== RHTO_04135, Arylacetamide deacetylase-like 2, Rhodotorula toruloides ==

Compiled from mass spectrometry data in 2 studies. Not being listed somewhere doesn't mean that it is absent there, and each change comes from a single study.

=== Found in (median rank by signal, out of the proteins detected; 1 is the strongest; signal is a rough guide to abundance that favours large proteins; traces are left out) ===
- cultured cells | #1500 of 2800 (1 study)

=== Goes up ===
- 120 h stationary phase vs 48 h exponential phase [Rhodotorula toruloides cells grown on xylose in batch bioreactors]: 2.6-fold (n=3)
- 168 h late stationary phase vs 48 h exponential phase [Rhodotorula toruloides cells grown on xylose in batch bioreactors]: 1.9-fold (n=3)
- adapted strain with 20 mmol/L H2O2 (171 h) vs parental strain without H2O2 (168 h), both in late stationary phase [Rhodotorula toruloides cells grown on xylose in batch bioreactors]: 2.2-fold (n=3)